== Golgi apparatus protein 1 (CHLRE_01g005050v5), Chlamydomonas reinhardtii ==

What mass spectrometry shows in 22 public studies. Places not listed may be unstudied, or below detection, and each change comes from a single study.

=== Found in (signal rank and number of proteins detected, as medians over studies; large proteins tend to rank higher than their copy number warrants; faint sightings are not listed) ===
- cultured cells	rank 460 of 2600 (18 studies, middle half 250 to 710)

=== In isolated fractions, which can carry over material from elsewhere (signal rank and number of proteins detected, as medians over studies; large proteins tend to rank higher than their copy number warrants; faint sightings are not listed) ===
- cultured cells, extracellular vesicles	rank 36 of 1400 (1 study)
- cultured cells, membranes	rank 120 of 1800 (1 study)
- thylakoids, BN-PAGE gel region	rank 120 of 820 (1 study)
- cultured cells, thylakoids	rank 230 of 2200 (1 study)
- cultured cells, thylakoid membranes	rank 300 of 1300 (1 study)